Sus scrofa PWWP3B (PWWP domain containing 3B)

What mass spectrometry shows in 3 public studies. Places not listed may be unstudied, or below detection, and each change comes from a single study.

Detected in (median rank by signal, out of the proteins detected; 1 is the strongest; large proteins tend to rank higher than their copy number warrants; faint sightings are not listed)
granulosa cells | #1600 of 3100 (1 study)
longissimus dorsi muscle | #2700 of 5100 (1 study)
pancreas | #4800 of 6900 (1 study)

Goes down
6 months vs 0 months old, small-body Lijiang pigs — longissimus dorsi muscle of small-body Lijiang pigs — quantified only in small 0 mo (n=3)